Title: rrm2 (Ribonucleoside-diphosphate reductase subunit M2) in Danio rerio

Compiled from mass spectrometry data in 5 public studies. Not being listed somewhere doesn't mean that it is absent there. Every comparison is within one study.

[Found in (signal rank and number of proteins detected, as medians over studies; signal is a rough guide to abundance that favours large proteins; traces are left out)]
  embryo	rank 1600 of 5700 (2 studies, 570 to 2600)
  PAC2 cells	rank 1700 of 6400 (1 study)
  endothelial cells	rank 1100 of 2000 (1 study)
  larval trunk	rank 2800 of 6800 (1 study)

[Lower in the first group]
  zebrafish PAC2 embryonic cell line cultured cells | day 14 (stationary phase) vs day 8 (exponential phase) | 3.6-fold (n=4)
  zebrafish PAC2 embryonic cell line cultured cells | day 28 (late stationary phase) vs day 4 (early exponential phase) | 6.2-fold (n=3)
  zebrafish PAC2 embryonic cell line cultured cells | day 18 (early stationary phase) vs day 7 (mid-exponential phase) | 6.4-fold (n=3)